# SLC38A2, Sodium-coupled neutral amino acid symporter 2 in Homo sapiens [Q96QD8] (entries 1 to 238 of 714)

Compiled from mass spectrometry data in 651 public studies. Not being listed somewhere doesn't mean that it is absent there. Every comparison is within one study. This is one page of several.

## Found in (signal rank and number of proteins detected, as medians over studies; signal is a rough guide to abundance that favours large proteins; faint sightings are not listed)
* patient-derived tumoroids — no. 310 of 6600 (1 study)
* IMR-90 cells — no. 480 of 7500 (1 study)
* hepatic stellate cells — no. 560 of 6400 (1 study)
* A549-ACE2 cells (Homo sapiens with Severe acute respiratory syndrome-related coronavirus) — no. 620 of 5700 (1 study)
* LN-229 cells — no. 270 of 1100 (1 study)
* hTERT-BJ-5ta fibroblasts — no. 480 of 2300 (1 study)
* COR-L24 cells — no. 1000 of 8500 (1 study)
* Ewing sarcoma cells — no. 1000 of 7300 (1 study)
* valve interstitial cells — no. 1100 of 7600 (1 study)
* HGEK-16 gingival keratinocytes (Homo sapiens with Aggregatibacter aphrophilus) — no. 740 of 3300 (1 study)
* HGEK-16 gingival keratinocytes (Homo sapiens with Aggregatibacter actinomycetemcomitans) — no. 760 of 3300 (1 study)
* Patu-T cells — no. 700 of 2800 (1 study)
* iPSC-derived cardiomyocyte differentiation culture — no. 900 of 4400 (1 study)
* HepG2 cells — no. 1100 of 6000 (20 studies, middle half 630 to 1800)
* Tig120 fibroblasts — no. 840 of 3500 (1 study)
* H4 neuroglioma cells — no. 850 of 3500 (1 study)
* SW1990 cells — no. 1200 of 7000 (1 study)
* liver sinusoidal endothelial cells — no. 1300 of 6800 (1 study)
* HFF-1 cells (Homo sapiens with Monkeypox virus) — no. 880 of 3000 (1 study)
* bladder cancer cell lines — no. 1100 of 4900 (1 study)
* A375R cells — no. 1200 of 5600 (1 study)
* HGEK-16 gingival keratinocytes — no. 920 of 3100 (1 study)
* Huh7 cells (Homo sapiens with SARS coronavirus) — no. 1300 of 6500 (1 study)
* intracellular in epithelial cells (Pseudomonas aeruginosa with Homo sapiens) — no. 1100 of 4200 (1 study)
* ECRF24 cells — no. 980 of 3300 (1 study)
* HFF-1 cells (Homo sapiens with Human betaherpesvirus 5) — no. 1200 of 5100 (1 study)
* LS174T cells — no. 1300 of 6000 (1 study)
* olfactory neuroepithelial cells — no. 940 of 2900 (1 study)
* HGEK-16 gingival keratinocytes (Homo sapiens with Aggregatibacter aphrophilus with Aggregatibacter actinomycetemcomitans) — no. 1000 of 3300 (1 study)
* CuFi-5 cells — no. 1100 of 3700 (1 study)
* trophectoderm stem cells — no. 1000 of 3000 (1 study)
* HPAF-II cells — no. 1300 of 4900 (1 study)
* SF188 cells — no. 970 of 2800 (1 study)
* H1688 cells — no. 860 of 2200 (1 study)
* 143B cells — no. 1300 of 4500 (1 study)
* cytotrophoblast progenitor cells — no. 1000 of 2900 (1 study)
* BT12 cells — no. 940 of 2400 (1 study)
* Huh7 cells — no. 1700 of 7300 (10 studies, middle half 1400 to 2300)
* SCC-25 cells — no. 1100 of 3300 (1 study)
* CaOV3 cells — no. 1400 of 5000 (1 study)
* HepAD38 cells — no. 1300 of 4400 (1 study)
* PSN1 cells — no. 1900 of 8900 (1 study)
* bronchial epithelial cells — no. 1500 of 5500 (1 study)
* DLD-1 cells — no. 2000 of 9300 (2 studies, 1500 to 2500)
* HFF-1 cells — no. 1300 of 4000 (3 studies, 1100 to 1700)
* keratinocytes — no. 1300 of 4100 (4 studies, 1300 to 2100)
* GAMG cells — no. 1800 of 7000 (2 studies, 650 to 2900)
* WaGa cells (Homo sapiens with Merkel cell polyomavirus) — no. 1300 of 4000 (1 study)
* induced pluripotent stem cells — no. 1900 of 7800 (15 studies, middle half 1600 to 3600)
* SW1710 cells — no. 1100 of 2500 (1 study)
* Ishikawa cells — no. 1600 of 5400 (2 studies, 1300 to 2000)
* SUM159PT cells — no. 1600 of 5400 (4 studies, 660 to 3300)
* OV231 cells — no. 1900 of 7200 (1 study)
* MIA PaCa-2 cells — no. 1600 of 5200 (9 studies, middle half 990 to 2200)
* tumor pericytes — no. 1700 of 5600 (1 study)
* giant cell tumor of bone cells — no. 1900 of 7000 (1 study)
* HCT116 cells — no. 1700 of 5100 (34 studies, middle half 1200 to 2200)
* N/TERT keratinocytes — no. 1600 of 4700 (1 study)
* C3A cells — no. 1400 of 3400 (1 study)
* osteoblasts — no. 2000 of 7100 (1 study)
* mesenchymal stem cells — no. 1400 of 3300 (3 studies, 1200 to 2700)
* WI-38 cells — no. 1200 of 2500 (1 study)
* bronchial epithelial cells (Homo sapiens with Severe acute respiratory syndrome-related coronavirus) — no. 1800 of 5400 (1 study)
* LM3 cells — no. 1700 of 5300 (1 study)
* HBEC3-KT cells — no. 1600 of 4600 (1 study)
* SW480 and SW620 cells — no. 1400 of 3700 (1 study)
* A375 cells — no. 1900 of 5900 (8 studies, middle half 1500 to 2800)
* HUVEC-CS cells — no. 1900 of 5900 (1 study)
* bone marrow mesenchymal progenitor cells — no. 1400 of 3500 (1 study)
* MO3.13 cells — no. 1000 of 1700 (1 study)
* PC-3 and PC-3M cells — no. 1300 of 2600 (1 study)
* BLM cells — no. 2200 of 7700 (1 study)
* bronchial epithelial cells (Homo sapiens with Severe acute respiratory syndrome coronavirus 2) — no. 1800 of 5400 (1 study)
* HT-1080 cells — no. 2000 of 6200 (4 studies, 1000 to 5200)
* dermal fibroblasts — no. 1900 of 5700 (7 studies, 700 to 3800)
* SK-HEP-1 cells — no. 1500 of 3600 (1 study)
* Hs 766T cells — no. 1300 of 2700 (1 study)
* BT40 cells — no. 1700 of 4600 (1 study)
* BT-549 cells — no. 2000 of 5900 (4 studies, 1200 to 3400)
* CHLA-266 cells — no. 1300 of 2700 (1 study)
* RKO cells — no. 2100 of 6600 (4 studies, 1100 to 3200)
* TIG-3 cells — no. 2100 of 6700 (1 study)
* T-REx-293 cells — no. 2200 of 7100 (2 studies, 1400 to 3000)
* pancreatic cancer cells — no. 2000 of 5900 (2 studies)
* SUIT-2.028 cells — no. 1100 of 1700 (1 study)
* skin fibroblasts — no. 1800 of 4500 (3 studies, 1200 to 2400)
* cultured cancer cells — no. 2400 of 8300 (1 study)
* RPE1 cells — no. 1800 of 4300 (2 studies, 1300 to 2200)
* PC-3 cells — no. 1900 of 5200 (7 studies, 690 to 4100)
* UM-UC-3 cells — no. 1700 of 4100 (2 studies, 1700 to 1800)
* NT2-D1 cells — no. 1900 of 4800 (1 study)
* SW620 cells — no. 2200 of 6700 (4 studies, 1200 to 3100)
* MRC-5 cells (Homo sapiens with Simian adenovirus Y25 with Severe acute respiratory syndrome coronavirus 2) — no. 2100 of 5900 (1 study)
* MDA-MB-231 cells — no. 1900 of 4800 (16 studies, middle half 1600 to 2600)
* gastric cancer cell lines — no. 2400 of 7500 (1 study)
* fibroblasts — no. 2300 of 6800 (5 studies, 890 to 3900)
* VM-Cub-1 cells — no. 1400 of 2400 (1 study)
* 293T cells — no. 2000 of 5400 (2 studies, 1300 to 2800)
* Huh7 cells (Homo sapiens with Severe acute respiratory syndrome coronavirus 2) — no. 2400 of 7600 (1 study)
* A431 cells — no. 2500 of 7900 (3 studies, 2400 to 3600)
* OCI-AML3 cells — no. 1800 of 4100 (1 study)
* HPNE cells — no. 2000 of 4900 (1 study)
* HSC-6 cells — no. 1600 of 3200 (1 study)
* foreskin fibroblasts — no. 1600 of 3000 (3 studies, 1300 to 2000)
* SUIT-2 cells — no. 1400 of 2500 (1 study)
* H460 cells — no. 1600 of 3000 (1 study)
* SCaBER cells — no. 2100 of 5400 (1 study)
* AMO-1 cells — no. 2100 of 5300 (1 study)
* Huh7 cells (Homo sapiens with Dengue virus) — no. 1200 of 1800 (1 study)
* KGN cells — no. 1900 of 4100 (3 studies, 1600 to 2100)
* MRC-5 cells — no. 2000 of 4700 (2 studies, 1500 to 2500)
* glioblastoma cells — no. 2200 of 5400 (4 studies, 1000 to 4700)
* HEK293 cells — no. 2400 of 6600 (35 studies, middle half 1900 to 3400)
* adipose-derived stem cells — no. 1600 of 3100 (1 study)
* SCC13 cells — no. 2000 of 4400 (1 study)
* BxPC-3 cells — no. 1400 of 2400 (1 study)
* coronary artery smooth muscle cells — no. 1800 of 3600 (2 studies, 1400 to 2200)
* KM12 cells — no. 2000 of 4300 (1 study)
* OVCAR-8 cells — no. 2400 of 6000 (1 study)
* Huh7 cells (Homo sapiens with MERS coronavirus) — no. 2600 of 6900 (1 study)
* AC16 cells — no. 2500 of 6500 (2 studies, 1700 to 3300)
* lung microvascular endothelial cells — no. 2100 of 4600 (1 study)
* 1321N1 cells — no. 3200 of 11000 (1 study)
* melanoma cells — no. 2700 of 7400 (1 study)
* KARPAS-45 cells — no. 1800 of 3400 (1 study)
* TT cells — no. 2900 of 8100 (1 study)
* HT-29 cells — no. 2900 of 8300 (4 studies, 1200 to 5400)
* iPSC-derived astrocytes — no. 2600 of 6900 (2 studies, 2500 to 2700)
* CD4+ T cells — no. 2800 of 7700 (1 study)
* pancreatic duct-like organoids — no. 2100 of 4200 (1 study)
* microglia — no. 2700 of 7200 (1 study)
* K562 cells — no. 2700 of 6900 (9 studies, middle half 1900 to 3500)
* 293T cells (Homo sapiens with Severe acute respiratory syndrome coronavirus 2) — no. 2800 of 7600 (1 study)
* HCT-15 cells — no. 2500 of 5900 (2 studies, 1300 to 3700)
* JSQ-3 cells — no. 1900 of 3300 (1 study)
* SKOV3-IP1 cells — no. 2600 of 6300 (1 study)
* T24 cells — no. 2200 of 4400 (4 studies, 340 to 3400)
* iPSC-derived endothelial cells — no. 2700 of 6700 (1 study)
* 22Rv1 cells — no. 2500 of 5900 (4 studies, 1400 to 2800)
* HPB-ALL cells — no. 1900 of 3200 (1 study)
* SU.86.86 cells — no. 3000 of 7900 (1 study)
* C-28/I2 cells — no. 2100 of 3800 (1 study)
* THP-1 cells — no. 2600 of 6000 (7 studies, 1500 to 3400)
* KM12SM cells — no. 2700 of 6700 (1 study)
* A549 cells — no. 2700 of 6200 (18 studies, middle half 1800 to 3700)
* embryonic stem cells — no. 2900 of 7200 (5 studies, 1800 to 5600)
* cultured breast cell line — no. 2800 of 6900 (1 study)
* LS180 cells — no. 3600 of 11000 (1 study)
* SK-N-BE(2) cells (Homo sapiens with Human alphaherpesvirus 3) — no. 2600 of 5600 (1 study)
* LPS141 cells — no. 3100 of 8200 (1 study)
* HEK293A cells — no. 2300 of 4400 (1 study)
* JeKo-1 cells — no. 2600 of 5500 (1 study)
* 3D bone model — no. 2000 of 3300 (1 study)
* SK-N-BE(2) cells — no. 2600 of 5600 (1 study)
* U251 cells — no. 2100 of 3600 (1 study)
* A549 cells (Homo sapiens with Influenza A virus) — no. 2900 of 7100 (4 studies, 2400 to 5300)
* WPMY-1 cells — no. 1900 of 3100 (1 study)
* A673 cells — no. 2700 of 5900 (2 studies, 2600 to 2900)
* SaOS-2 cells — no. 3000 of 7000 (1 study)
* organotypic epidermis — no. 2900 of 6700 (1 study)
* OE33 cells — no. 2600 of 5500 (1 study)
* A1847 cells — no. 2400 of 4400 (1 study)
* bone marrow mesenchymal stromal cells — no. 2500 of 4800 (2 studies, 2300 to 2700)
* hCMEC/D3 cells — no. 2700 of 5500 (2 studies, 1400 to 3900)
* H4 cells — no. 2600 of 5100 (1 study)
* N/TERT-1 keratinocytes — no. 3000 of 6900 (1 study)
* meibomian gland carcinoma cells — no. 2200 of 3800 (1 study)
* A549-hACE2 cells (Homo sapiens with Severe acute respiratory syndrome coronavirus 2) — no. 3000 of 6700 (1 study)
* U2OS cells — no. 3000 of 6700 (12 studies, middle half 2000 to 4200)
* skin tumor — no. 3000 of 6500 (1 study)
* QBI-293 cells — no. 3100 of 7000 (1 study)
* cardiac fibroblasts — no. 2300 of 3900 (1 study)
* EA.hy926 cells — no. 3300 of 7900 (2 studies, 2400 to 4200)
* HEK293T cells — no. 2800 of 5700 (24 studies, middle half 2200 to 3500)
* BJ-5ta cells — no. 3000 of 6400 (1 study)
* Flp-In 293 cells — no. 3300 of 7700 (1 study)
* aortic endothelial cells — no. 2900 of 6100 (2 studies, 1300 to 4500)
* SW480 cells — no. 3300 of 7900 (5 studies, 2400 to 6000)
* A549-hACE2 cells — no. 3100 of 6700 (1 study)
* T cells — no. 2500 of 4400 (1 study)
* Caco-2 cells (Homo sapiens with Severe acute respiratory syndrome coronavirus 2) — no. 2900 of 5900 (2 studies, 2500 to 3300)
* MCF7 cells — no. 3100 of 6600 (12 studies, middle half 2200 to 4100)
* urothelial cells (Homo sapiens with BK polyomavirus) — no. 3300 of 7500 (1 study)
* urothelial cells — no. 3300 of 7500 (1 study)
* 1BR3-hTERT cells — no. 3300 of 7400 (1 study)
* osteosarcoma cells — no. 3300 of 7100 (1 study)
* BEAS-2B cells — no. 2800 of 5200 (2 studies, 260 to 5300)
* DKFZ-BT40 cells — no. 2900 of 5600 (1 study)
* Caco-2 cells — no. 3000 of 5900 (2 studies, 2800 to 3200)
* Panc-1 cells — no. 3300 of 7200 (4 studies, 2400 to 4000)
* HFFF-TERT fibroblasts (Homo sapiens with human cytomegalovirus) — no. 3000 of 5800 (1 study)
* bone marrow mesenchymal stem cells — no. 2600 of 4400 (2 studies, 1000 to 4200)
* low-grade serous ovarian cancer cells — no. 2300 of 3400 (1 study)
* head and neck squamous cell carcinoma tumor — no. 3800 of 9200 (1 study)
* A549-ACE2 cells (Homo sapiens with Severe acute respiratory syndrome coronavirus 2) — no. 3000 of 5700 (3 studies, 760 to 4100)
* HFFF-TERT fibroblasts (Homo sapiens with Vaccinia virus) — no. 3300 of 6900 (2 studies, 2700 to 3900)
* A549-ACE2 cells — no. 3000 of 5700 (3 studies, 680 to 3900)
* DU145 cells — no. 3100 of 6000 (1 study)
* cervical squamous cell carcinoma cells — no. 3200 of 6300 (1 study)
* pancreatic stellate cells — no. 2600 of 4200 (1 study)
* MCF10A cells — no. 3400 of 6800 (6 studies, 2000 to 4900)
* SiHa cells (Homo sapiens with Human papillomavirus type 16) — no. 2600 of 3900 (1 study)
* liver endothelial cells — no. 3800 of 8400 (1 study)
* MOLT-4 cells — no. 3200 of 6100 (1 study)
* MKL-1 cells (Homo sapiens with Merkel cell polyomavirus) — no. 2600 of 3900 (1 study)
* skin organoid epidermis — no. 3400 of 7100 (1 study)
* iPSC-derived cortical neurons — no. 2800 of 4600 (1 study)
* prostate cancer cells — no. 3800 of 8400 (2 studies, 2300 to 5200)
* A431/CCKBR cells — no. 2500 of 3500 (1 study)
* synovial fibroblasts — no. 3200 of 6000 (1 study)
* dermal lymphatic endothelial cells — no. 2900 of 4600 (1 study)
* dermal microvascular endothelial cells — no. 3400 of 6700 (2 studies, 3400 to 3500)
* cardiac organoids — no. 3400 of 6600 (1 study)
* bone marrow stromal stem cells — no. 2600 of 3700 (1 study)
* proximal tubular epithelial cells — no. 3400 of 6400 (1 study)
* SK-MEL-147 cells — no. 3800 of 8000 (1 study)
* Huh7 xenograft tumor (Homo sapiens with Mus musculus) — no. 2800 of 4400 (1 study)
* HL-60 cells — no. 3200 of 5500 (4 studies, 1200 to 3500)
* NCI-H2030 cells — no. 3400 of 6500 (2 studies, 2400 to 4500)
* ChiPS4 cells — no. 2700 of 3900 (1 study)
* AsPC-1 cells — no. 2700 of 4000 (1 study)
* MV4-11 cells — no. 3400 of 6000 (3 studies, 2900 to 5400)
* liver — no. 3500 of 6300 (2 studies, 2700 to 4300)
* HCCLM3 cells — no. 3300 of 5800 (1 study)
* KMS-34 cells — no. 3000 of 4700 (1 study)
* K029A cells — no. 3600 of 6600 (1 study)
* Calu-3 cells (Homo sapiens with Severe acute respiratory syndrome coronavirus 2) — no. 3300 of 5700 (2 studies, 2700 to 3900)
* iPSC-derived neurons — no. 3600 of 6600 (3 studies, 530 to 3600)
* Jurkat cells — no. 3600 of 6500 (9 studies, middle half 3000 to 3700)
* Calu-3 cells — no. 3900 of 7400 (2 studies, 3300 to 4500)
* hTERT RPE-1 cells — no. 4000 of 7800 (2 studies, 2800 to 5100)
* fibroblasts (Homo sapiens with Murine respirovirus) — no. 3800 of 7300 (1 study)
* KYSE-270 cells — no. 4100 of 8300 (1 study)
* embryoid bodies — no. 3100 of 4700 (1 study)
* SNU-C5 cells (Homo sapiens with Escherichia coli) — no. 4300 of 9100 (1 study)
* HUVEC — no. 3700 of 6500 (5 studies, 1000 to 5700)
* fibroblasts (Homo sapiens with Human betaherpesvirus 5) — no. 3800 of 6900 (1 study)
* EGI-1 cells — no. 3500 of 5800 (1 study)